# Hps5 (Hermansky-Pudlak syndrome 5 protein homolog), Rattus norvegicus

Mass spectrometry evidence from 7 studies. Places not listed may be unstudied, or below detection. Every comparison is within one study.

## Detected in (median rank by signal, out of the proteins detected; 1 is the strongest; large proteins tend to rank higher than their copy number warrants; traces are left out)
• blood plasma	#64 of 230 (1 study)
• blood	#280 of 1400 (1 study)
• spinal cord	#1600 of 7100 (1 study)
• lung	#1600 of 5100 (1 study)
• liver	#2200 of 3700 (1 study)
• neurointermediate lobe of pituitary	#4000 of 6800 (1 study)
• INS-1E cells	#5700 of 10000 (1 study)

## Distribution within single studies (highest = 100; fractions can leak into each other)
• lung 100, kidney 26, testis 17

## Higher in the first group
• Walker 256 tumour-bearing vs healthy control, both sedentary, in blood serum of adult rats: 6.5× (n=5)
• trained Walker 256 tumour-bearing vs healthy sedentary control, in blood serum of adult rats: 4.8× (n=5)
• cryoapplication spinal cord injury site vs intact (15 h), in spinal cord of adult Sprague-Dawley rats: 8.5× (n=2)

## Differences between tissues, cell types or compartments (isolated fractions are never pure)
• membrane fraction vs total lysate, in Rattus norvegicus INS-1E cells: 1.8× lower (n=3)
• lung vs kidney, in Rattus norvegicus: 3.6× higher (n=4)